## Y18D10A.9 – Probable cytosolic iron-sulfur protein assembly protein CIAO1 homolog in Caenorhabditis elegans [Q9XW12]

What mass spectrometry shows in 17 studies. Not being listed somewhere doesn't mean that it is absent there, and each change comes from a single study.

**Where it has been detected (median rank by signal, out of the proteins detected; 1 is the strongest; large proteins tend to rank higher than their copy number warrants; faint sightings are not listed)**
  L4 larva | #1400 of 6000 (1 study)
  embryo | #1000 of 1900 (1 study)
  whole animal | #1900 of 5000 (3 studies, 1800 to 3000)
  young adult | #2000 of 5200 (2 studies, 1600 to 2400)
  whole organism | #2400 of 5100 (3 studies, 2300 to 2500)
  whole body | #2500 of 5200 (6 studies, 1600 to 2900)
  larva | #2100 of 3300 (1 study)

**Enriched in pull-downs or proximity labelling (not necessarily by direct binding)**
  GCN-1 pull-down vs N2 control, in GFP-Trap pull-downs from Caenorhabditis elegans: quantified only in GCN-1 IP (n=3)